Title: Streptococcus pneumoniae Oligopeptide transport ATP-binding protein AmiF (amiF) [P18766]

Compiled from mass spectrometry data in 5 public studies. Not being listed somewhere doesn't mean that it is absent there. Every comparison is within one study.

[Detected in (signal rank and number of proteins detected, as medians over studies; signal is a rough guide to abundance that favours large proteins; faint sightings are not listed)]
- cultured cells: no. 210 of 1100 (4 studies, 75 to 310)

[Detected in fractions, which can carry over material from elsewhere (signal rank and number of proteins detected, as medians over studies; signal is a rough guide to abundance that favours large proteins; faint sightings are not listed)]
- cultured cells, extracellular vesicles: no. 76 of 660 (1 study)

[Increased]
- RPMI with glucose vs serum [cultures of Streptococcus pneumoniae strain 180-15]: 1.9× (n=6)
- RPMI with galactose vs serum [cultures of Streptococcus pneumoniae strain 180-15]: 2.2× (n=6)
- RPMI with galactose vs serum [cultures of Streptococcus pneumoniae strain 180-2]: 2.8× (n=6)
- RPMI with glucose vs serum [cultures of Streptococcus pneumoniae strain 4496]: 2.5× (n=6); this study has 5 more such comparisons